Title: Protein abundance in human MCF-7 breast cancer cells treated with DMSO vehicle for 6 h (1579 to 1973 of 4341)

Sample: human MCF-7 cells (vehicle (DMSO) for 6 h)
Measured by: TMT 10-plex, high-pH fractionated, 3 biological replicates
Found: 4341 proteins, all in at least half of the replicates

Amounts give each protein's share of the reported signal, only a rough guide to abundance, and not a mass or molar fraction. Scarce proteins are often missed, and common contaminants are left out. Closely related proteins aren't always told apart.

1579. RBBP5: 0.013%
1580. DDAH1: 0.013%
1581. RAB6A: 0.013%
1582. STXBP2: 0.013%
1583. UBE2Q1: 0.013%
1584. ZNF638: 0.013%
1585. MPST: 0.013%
1586. RNF114: 0.013%
1587. NCDN: 0.013%
1588. ANXA1: 0.013%
1589. ASL: 0.013%
1590. MYO5C: 0.013%
1591. UBE2K: 0.013%
1592. ALDH16A1: 0.013%
1593. KLC2: 0.013%
1594. TOMM34: 0.013%
1595. SGTA: 0.013%
1596. HM13: 0.013%
1597. RHEB: 0.013%
1598. FOXK1: 0.013%
1599. VAC14: 0.013%
1600. PPP6C: 0.013%
1601. MYO1D: 0.013%
1602. TBC1D9B: 0.013%
1603. CUL4B: 0.013%
1604. CETN2: 0.013%
1605. GOPC: 0.013%
1606. NUDCD2: 0.013%
1607. TJP2: 0.013%
1608. PMM2: 0.013%
1609. SSH3: 0.013%
1610. ALDH1B1: 0.013%
1611. UBR7: 0.013%
1612. SCPEP1: 0.013%
1613. NPC2: 0.013%
1614. AP1M2: 0.013%
1615. PDE12: 0.013%
1616. FUT8: 0.013%
1617. DAZAP1: 0.013%
1618. VPS36: 0.013%
1619. PYM1: 0.013%
1620. GGH: 0.013%
1621. DCK: 0.013%
1622. SF3B6: 0.013%
1623. SRSF2: 0.013%
1624. GYG1: 0.013%
1625. OXR1: 0.013%
1626. CCS: 0.013%
1627. DYNLL1: 0.013%
1628. FNBP4: 0.013%
1629. OXSR1: 0.013%
1630. RTF2: 0.013%
1631. EXOC1: 0.013%
1632. CRKL: 0.013%
1633. PLCG1: 0.012%
1634. EXOC5: 0.012%
1635. GPS1: 0.012%
1636. GNB1: 0.012%
1637. ZFR: 0.012%
1638. DHX36: 0.012%
1639. ZRANB2: 0.012%
1640. FKBP8: 0.012%
1641. CELF1: 0.012%
1642. CHMP2B: 0.012%
1643. NMI: 0.012%
1644. POLE3: 0.012%
1645. NOC2L: 0.012%
1646. RAB31: 0.012%
1647. ARHGEF16: 0.012%
1648. NDUFA2: 0.012%
1649. TACC3: 0.012%
1650. INPPL1: 0.012%
1651. MRPS9: 0.012%
1652. FAM50A: 0.012%
1653. ATP5IF1: 0.012%
1654. TCEAL4: 0.012%
1655. PPP2CA: 0.012%
1656. GPX4: 0.012%
1657. ASAH1: 0.012%
1658. AP1M1: 0.012%
1659. TTLL12: 0.012%
1660. GMPR2: 0.012%
1661. EIF2AK2: 0.012%
1662. KIFBP: 0.012%
1663. MRPL44: 0.012%
1664. GSTK1: 0.012%
1665. XRCC1: 0.012%
1666. BAG2: 0.012%
1667. IFI35: 0.012%
1668. WASF2: 0.012%
1669. RAP2C: 0.012%
1670. VAV2: 0.012%
1671. TBL3: 0.012%
1672. DNAJA3: 0.012%
1673. FBP2: 0.012%
1674. DHCR7: 0.012%
1675. COX6C: 0.012%
1676. SRPRB: 0.012%
1677. WDR44: 0.012%
1678. VPS33B: 0.012%
1679. MTHFD2: 0.012%
1680. COPS5: 0.012%
1681. RNMT: 0.012%
1682. SREK1: 0.012%
1683. LYPLA1: 0.012%
1684. PARN: 0.012%
1685. QNG1: 0.012%
1686. NUP54: 0.012%
1687. RPS6KA3: 0.012%
1688. P4HA2: 0.012%
1689. ITGA2: 0.012%
1690. RBM22: 0.012%
1691. STAG2: 0.012%
1692. WASHC5: 0.012%
1693. CELSR2: 0.012%
1694. C9orf78: 0.012%
1695. SARS2: 0.012%
1696. SRSF5: 0.012%
1697. NHLRC2: 0.012%
1698. GTF3C4: 0.012%
1699. METAP2: 0.012%
1700. GIPC1: 0.012%
1701. TACSTD2: 0.012%
1702. PYCR3: 0.012%
1703. CYC1: 0.012%
1704. TBCD: 0.012%
1705. RAVER1: 0.012%
1706. CMAS: 0.012%
1707. CBS: 0.012%
1708. STAMBP: 0.012%
1709. MT-CO2: 0.012%
1710. TBCC: 0.011%
1711. PRKCI: 0.011%
1712. MT2A: 0.011%
1713. WDR5: 0.011%
1714. CPT2: 0.011%
1715. RRP15: 0.011%
1716. OGFR: 0.011%
1717. EHD4: 0.011%
1718. RIDA: 0.011%
1719. CD2BP2: 0.011%
1720. KIF2A: 0.011%
1721. NDUFA10: 0.011%
1722. CCDC47: 0.011%
1723. TGOLN2: 0.011%
1724. DDX20: 0.011%
1725. FIP1L1: 0.011%
1726. ENO2: 0.011%
1727. RAB18: 0.011%
1728. FKBP15: 0.011%
1729. BCAS2: 0.011%
1730. NENF: 0.011%
1731. BOLA2: 0.011%
1732. CPSF2: 0.011%
1733. EPB41L5: 0.011%
1734. MRPL49: 0.011%
1735. TAX1BP1: 0.011%
1736. GSK3B: 0.011%
1737. UFM1: 0.011%
1738. SNRPGP15: 0.011%
1739. CD276: 0.011%
1740. MRPL15: 0.011%
1741. PPP1R13L: 0.011%
1742. ROCK2: 0.011%
1743. PPT1: 0.011%
1744. RNPS1: 0.011%
1745. MOCS3: 0.011%
1746. SQOR: 0.011%
1747. NUP62: 0.011%
1748. DCTPP1: 0.011%
1749. MAIP1: 0.011%
1750. KRR1: 0.011%
1751. LAMP2: 0.011%
1752. SGPL1: 0.011%
1753. MCCC1: 0.011%
1754. MPHOSPH10: 0.011%
1755. TXLNG: 0.011%
1756. FAF1: 0.011%
1757. AGO2: 0.011%
1758. NELFE: 0.011%
1759. TIPRL: 0.011%
1760. PTRHD1: 0.011%
1761. ATP5MG: 0.011%
1762. ABCF3: 0.011%
1763. CPD: 0.011%
1764. UTP14A: 0.011%
1765. MACROH2A2: 0.011%
1766. REEP5: 0.011%
1767. NOSIP: 0.011%
1768. ACBD3: 0.011%
1769. BRIX1: 0.011%
1770. HSBP1: 0.011%
1771. CIP2A: 0.011%
1772. NME1: 0.011%
1773. AGR3: 0.011%
1774. AK1: 0.011%
1775. HLA-A: 0.011%
1776. MRPL43: 0.011%
1777. CEBPZ: 0.011%
1778. RAB11FIP1: 0.011%
1779. M6PR: 0.011%
1780. SETD3: 0.011%
1781. SNRPD3: 0.011%
1782. DNAJC5: 0.011%
1783. CREB1: 0.011%
1784. GABPA: 0.011%
1785. SEC24D: 0.011%
1786. SPTLC2: 0.011%
1787. PDLIM5: 0.011%
1788. HINT2: 0.011%
1789. HSPB8: 0.011%
1790. SNRPD1: 0.011%
1791. GOLPH3: 0.011%
1792. NACC1: 0.011%
1793. MRE11: 0.011%
1794. NUFIP2: 0.011%
1795. AKT1S1: 0.011%
1796. PELP1: 0.011%
1797. PFDN4: 0.011%
1798. SPINT2: 0.011%
1799. CDC40: 0.011%
1800. POLDIP2: 0.011%
1801. SNRPB2: 0.011%
1802. MRPL46: 0.011%
1803. VPS4B: 0.011%
1804. CNOT3: 0.011%
1805. PPWD1: 0.011%
1806. ANK3: 0.011%
1807. PLOD3: 0.011%
1808. COG6: 0.011%
1809. ESF1: 0.011%
1810. HEXIM1: 0.011%
1811. ATP5F1E: 0.011%
1812. UFC1: 0.011%
1813. EHMT1: 0.011%
1814. DTX3L: 0.011%
1815. SAMHD1: 0.01%
1816. PSMD7: 0.01%
1817. MKI67: 0.01%
1818. SEPHS1: 0.01%
1819. RAB21: 0.01%
1820. STX6: 0.01%
1821. XPO7: 0.01%
1822. H2AC4: 0.01%
1823. AGFG1: 0.01%
1824. METTL13: 0.01%
1825. POLR2J: 0.01%
1826. PCP4: 0.01%
1827. POLD1: 0.01%
1828. YTHDC1: 0.01%
1829. TARS2: 0.01%
1830. EMC8: 0.01%
1831. ASMTL: 0.01%
1832. DDX39A: 0.01%
1833. WDR77: 0.01%
1834. PMVK: 0.01%
1835. PAXX: 0.01%
1836. STX7: 0.01%
1837. NDUFA9: 0.01%
1838. SCYL1: 0.01%
1839. MRPL58: 0.01%
1840. COLGALT1: 0.01%
1841. DPP9: 0.01%
1842. STK4: 0.01%
1843. MIEN1: 0.01%
1844. HIP1: 0.01%
1845. EXOSC7: 0.01%
1846. ARL8B: 0.01%
1847. AKAP8: 0.01%
1848. ABCF2: 0.01%
1849. WDR4: 0.01%
1850. HSPBP1: 0.01%
1851. GTPBP6: 0.01%
1852. NUP153: 0.01%
1853. IWS1: 0.01%
1854. GTF2F1: 0.01%
1855. TPBG: 0.01%
1856. MRPL45: 0.01%
1857. RPA2: 0.01%
1858. UTP23: 0.01%
1859. NELFCD: 0.01%
1860. RNF213: 0.01%
1861. CARS1: 0.01%
1862. MRPL37: 0.01%
1863. TIMM8A: 0.01%
1864. COPS6: 0.01%
1865. LSM6: 0.01%
1866. UBA5: 0.01%
1867. MBNL1: 0.01%
1868. DHPS: 0.01%
1869. PAK4: 0.0099%
1870. SNX12: 0.0099%
1871. COPS8: 0.0099%
1872. TM9SF3: 0.0099%
1873. ARF5: 0.0099%
1874. RACGAP1: 0.0099%
1875. GCDH: 0.0099%
1876. ANKRD28: 0.0099%
1877. PUM3: 0.0099%
1878. EXOSC6: 0.0099%
1879. NDUFV3: 0.0099%
1880. PREPL: 0.0099%
1881. NAGK: 0.0099%
1882. ARMC6: 0.0098%
1883. TMEM87A: 0.0098%
1884. DSG2: 0.0098%
1885. MRPS5: 0.0098%
1886. TICAM2: 0.0098%
1887. RAB22A: 0.0098%
1888. POLR2B: 0.0098%
1889. FAU: 0.0098%
1890. IDH3B: 0.0098%
1891. NCOR2: 0.0098%
1892. VTA1: 0.0097%
1893. EIF2B2: 0.0097%
1894. PTCD3: 0.0097%
1895. EIF2D: 0.0097%
1896. CPPED1: 0.0097%
1897. UBE2C: 0.0097%
1898. FAM98B: 0.0097%
1899. METAP1: 0.0097%
1900. SULT2B1: 0.0097%
1901. PTPRF: 0.0097%
1902. MRPL47: 0.0097%
1903. MORC2: 0.0097%
1904. PFKM: 0.0097%
1905. BCL9L: 0.0096%
1906. PAWR: 0.0096%
1907. MRPL1: 0.0096%
1908. NOL7: 0.0096%
1909. MRPL2: 0.0096%
1910. TOX4: 0.0096%
1911. UBE2T: 0.0096%
1912. TOR1AIP1: 0.0096%
1913. EXOSC1: 0.0096%
1914. EPB41L1: 0.0096%
1915. NTMT1: 0.0096%
1916. LAMTOR1: 0.0096%
1917. CDK4: 0.0096%
1918. LSM7: 0.0096%
1919. PAFAH1B3: 0.0095%
1920. COIL: 0.0095%
1921. THOC2: 0.0095%
1922. INTS13: 0.0095%
1923. AAGAB: 0.0095%
1924. LSM4: 0.0095%
1925. PNPO: 0.0095%
1926. EPN1: 0.0095%
1927. TBC1D15: 0.0094%
1928. PQBP1: 0.0094%
1929. ANP32E: 0.0094%
1930. ZC3H4: 0.0094%
1931. BCAT2: 0.0094%
1932. NT5C2: 0.0094%
1933. EIF4A2: 0.0094%
1934. DDX10: 0.0094%
1935. STAT3: 0.0094%
1936. HPDL: 0.0094%
1937. ARID1A: 0.0094%
1938. PTK2: 0.0094%
1939. GNA11: 0.0094%
1940. CASP7: 0.0093%
1941. TEX10: 0.0093%
1942. TAF6: 0.0093%
1943. TBCE: 0.0093%
1944. UTP15: 0.0093%
1945. GYS1: 0.0093%
1946. PPP1R9B: 0.0093%
1947. VRK1: 0.0093%
1948. ATG7: 0.0093%
1949. RPL19: 0.0093%
1950. EXOSC10: 0.0093%
1951. PITPNA: 0.0093%
1952. IRF2BP1: 0.0093%
1953. DDT: 0.0093%
1954. NPC1: 0.0093%
1955. TPX2: 0.0093%
1956. HSPA14: 0.0092%
1957. SLC25A10: 0.0092%
1958. MOB4: 0.0092%
1959. ARIH1: 0.0092%
1960. COG5: 0.0092%
1961. CCDC22: 0.0092%
1962. MMAB: 0.0092%
1963. COX7A2: 0.0092%
1964. CENPB: 0.0092%
1965. CUL5: 0.0092%
1966. GNG5: 0.0092%
1967. PLPBP: 0.0091%
1968. ERMP1: 0.0091%
1969. CTR9: 0.0091%
1970. TES: 0.0091%
1971. NRCAM: 0.0091%
1972. SPRYD4: 0.0091%
1973. CSTF3: 0.0091%